# UBP4 (Ubiquitin carboxyl-terminal hydrolase 4) in Arabidopsis thaliana

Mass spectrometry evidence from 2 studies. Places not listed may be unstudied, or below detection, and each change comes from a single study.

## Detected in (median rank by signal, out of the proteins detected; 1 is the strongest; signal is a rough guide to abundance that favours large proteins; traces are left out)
  leaf epidermis [rank 2600 of 3700 (1 study)]

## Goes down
  carbon starvation vs control with carbon, in atg5 knockout — Arabidopsis thaliana plants — 1.5-fold (n=4)
  carbon starvation vs control with carbon, in atg8 nine-gene mutant — Arabidopsis thaliana plants — 1.5-fold (n=4)